RBM10 – RNA binding motif protein 10, Gallus gallus [A0A1D5PQ66]

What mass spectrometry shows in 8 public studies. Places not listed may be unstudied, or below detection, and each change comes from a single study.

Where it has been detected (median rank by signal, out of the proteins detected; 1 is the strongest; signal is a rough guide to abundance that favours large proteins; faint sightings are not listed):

bursa of Fabricius (Gallus gallus with Reticuloendotheliosis virus): no. 750 of 5600 (1 study)
chondrogenic micromass culture: no. 1400 of 5900 (1 study)
midbrain: no. 1400 of 5800 (1 study)
liver: no. 1700 of 5300 (1 study)
DT40 cells: no. 2100 of 4100 (1 study)
brain: no. 2800 of 6300 (1 study)

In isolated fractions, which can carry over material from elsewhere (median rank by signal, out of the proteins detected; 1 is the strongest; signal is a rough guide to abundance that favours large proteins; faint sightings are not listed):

DT40 cells, chromatin: no. 740 of 4200 (1 study)

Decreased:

chondrogenic micromass cultures from chicken embryonic limb bud chondroprogenitor cells; day 15 vs day 1 of chondrogenic culture: 3.1x (n=3)
chondrogenic micromass cultures from chicken embryonic limb bud chondroprogenitor cells; day 6 vs day 1 of chondrogenic culture: 2.9x (n=3)

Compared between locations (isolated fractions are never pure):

Gallus gallus embryo cells; migrasomes (collagen) vs cell body: 2.9x lower (n=3)

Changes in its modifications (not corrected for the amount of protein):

S720 phosphorylation (A0A1D5PQ66): chicken embryos (blastoderm); 4 h incubation at 37.8 °C vs diapause: 1.5x higher (n=3)